Plasmodium falciparum Nucleolar protein 10, putative (PF3D7_0801500)

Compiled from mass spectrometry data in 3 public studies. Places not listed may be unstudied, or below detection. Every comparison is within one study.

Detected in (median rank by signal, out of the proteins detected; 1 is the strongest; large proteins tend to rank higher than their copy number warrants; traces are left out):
cultured cells; rank 1900 of 3800 (2 studies, 1100 to 2700)
gametocytes; rank 2300 of 4300 (1 study)
asexual blood stage (Plasmodium falciparum with Homo sapiens); rank 2900 of 5900 (1 study)

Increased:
Plasmodium falciparum parasites in cultured human red blood cells, whole cell lysate | GID2 knockout vs wild type | 1.6x (n=5)